== Trypanosoma cruzi Tc00.1047053507447.19 Microtubule-associated protein, putative ==

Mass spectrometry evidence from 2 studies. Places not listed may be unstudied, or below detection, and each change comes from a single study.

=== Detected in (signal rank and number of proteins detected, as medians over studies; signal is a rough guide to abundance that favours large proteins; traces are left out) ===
* amastigotes; no. 21 of 4700 (1 study)
* trypomastigotes; no. 39 of 3400 (1 study)
* cultured cells; no. 580 of 1900 (1 study)
* cultured cells; no. 750 of 1900 (1 study)
* epimastigotes; no. 2200 of 7500 (1 study)

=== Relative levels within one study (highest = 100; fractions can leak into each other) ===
* amastigotes 100, trypomastigotes 10, epimastigotes 1

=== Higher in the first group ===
* Trypanosoma cruzi CL Brener parasites; amastigote vs epimastigote stage: 89× (n=8)